== Mus musculus Ccdc82 (Coiled-coil domain-containing protein 82) ==

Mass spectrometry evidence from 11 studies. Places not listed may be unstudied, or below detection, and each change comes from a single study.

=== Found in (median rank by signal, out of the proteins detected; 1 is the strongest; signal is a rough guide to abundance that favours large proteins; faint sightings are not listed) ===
activated splenocytes; no. 1700 of 5000 (1 study)
forearm bone; no. 2400 of 6400 (1 study)
femur; no. 2500 of 6200 (1 study)
pelvis; no. 2800 of 6100 (1 study)
calvaria; no. 2500 of 4600 (1 study)
CD4+ T cells; no. 4600 of 7100 (1 study)

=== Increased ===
Usp30 knockout vs wild type, IL-2 maintained, in in vitro activated cytotoxic T lymphocytes from mouse, maintained in IL-2: 1.9× (n=4)
Usp30 knockout vs wild type, both restimulated with anti-CD3 for 4.5 h, in in vitro activated cytotoxic T lymphocytes from mouse, maintained in IL-2: 2.3× (n=4)

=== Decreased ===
activated vs naive, in primary B cells from mouse lymph nodes: 6.4× (n=3)
TLR9 ligand added vs none, in Rock1 knockout B cells stimulated with anti-IgM and anti-CD40, in splenic CD23+ B cells from mice, purified and stimulated in vitro: 1.4× (n=4)
anti-CD40 + IL-4 (40 h) vs naive, in B cells purified from lymph nodes of adult C57BL/6 mice: 1.9× (n=3)
anti-IgM + anti-CD40 + IL-4 (40 h) vs naive, in B cells purified from lymph nodes of adult C57BL/6 mice: 2.4× (n=3)
anti-IgM + IL-4 (40 h) vs naive, in B cells purified from lymph nodes of adult C57BL/6 mice: 2.3× (n=3)
CD3/CD28 activation for 24 h vs non-stimulated, empty vector, in primary CD4+ T cells from mice transduced with an empty vector: 2× (n=4)
CD3/CD28 activation for 48 h vs non-stimulated, empty vector, in primary CD4+ T cells from mice transduced with an empty vector: 1.8× (n=4)
4.5 h anti-CD3 restimulation vs IL-2 only, wild type, in in vitro activated cytotoxic T lymphocytes from mouse, maintained in IL-2: 2× (n=4)
Slc6a6 (TauT) knockout vs wild type, in Lin-negative leukemia stem cells sorted from spleens of leukemic mice: 1.7× (n=5)

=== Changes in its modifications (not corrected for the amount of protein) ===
S107 phosphorylation (Q6PG04): HBSS starvation (1 h) vs fed DMEM, in ULK1-re-expressing cells, in ULK1/ULK2 double knockout mouse embryonic fibroblasts: 1.7× higher (n=5)
S286 phosphorylation (Q6PG04): Ybx1 shRNA knockdown vs non-targeting shRNA, in mouse Ba/F3 pro-B cells expressing JAK2 V617F: 1.7× higher (n=4)
S286 phosphorylation (Q6PG04): quizartinib (24 h) vs untreated, in mouse Ba/F3 cells expressing FLT3-ITD with the insertion in the juxtamembrane domain: 2.3× higher (n=4)